Title: AHSA1 (AHA1, activator of heat shock 90kDa protein ATPase homolog 1 (Yeast)) in Bos taurus

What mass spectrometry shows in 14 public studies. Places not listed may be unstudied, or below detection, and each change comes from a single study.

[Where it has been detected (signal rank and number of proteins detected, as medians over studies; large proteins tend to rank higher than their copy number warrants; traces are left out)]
arcuate nucleus  #730 of 4300 (1 study)
myoblasts  #840 of 4800 (1 study)
blastocyst  #610 of 2300 (1 study)
rumen epithelium  #890 of 3000 (1 study)
submandibular gland  #950 of 3100 (1 study)
granulosa cells  #1100 of 4100 (1 study)
testis  #1200 of 4400 (1 study)
kidney  #1400 of 5200 (1 study)
anterior pituitary  #1300 of 3800 (1 study)
cerebral cortex  #800 of 1200 (1 study)
vitreous humor  #810 of 1200 (1 study)
MDBK cells  #1400 of 3100 (1 study)
MDBK cells (Bos taurus with Caprine alphaherpesvirus 1)  #1400 of 3100 (1 study)

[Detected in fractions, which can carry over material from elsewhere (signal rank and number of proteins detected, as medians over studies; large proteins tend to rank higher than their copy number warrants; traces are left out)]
vitreous humor, extracellular vesicles  #270 of 970 (1 study)

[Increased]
blastocyst vs 8-12 cell stage — pools of 4 in vivo-developed embryos from Holstein donor cows — 6.4x (n=4)

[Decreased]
conventional differentiation medium vs undifferentiated myoblasts in myoblast medium — primary bovine myoblast lines derived from skeletal muscle and expanded in culture — 2.5x (n=2)

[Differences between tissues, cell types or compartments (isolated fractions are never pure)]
endometrium vs oviduct — Bos taurus decellularized extracellular matrix — 1.7x lower (n=10)